Title: Protein delta homolog 1 (Dlk1) in Rattus norvegicus [O70534]

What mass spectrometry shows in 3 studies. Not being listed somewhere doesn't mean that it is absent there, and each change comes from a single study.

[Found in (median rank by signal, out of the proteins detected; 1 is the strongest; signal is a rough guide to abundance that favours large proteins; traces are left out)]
- PC12 cells  no. 790 of 3600 (1 study)
- neurointermediate lobe of pituitary  no. 4600 of 7800 (1 study)

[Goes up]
- lung tissue of rats | 3 h after oleic acid vs before treatment | 5-fold (n=3)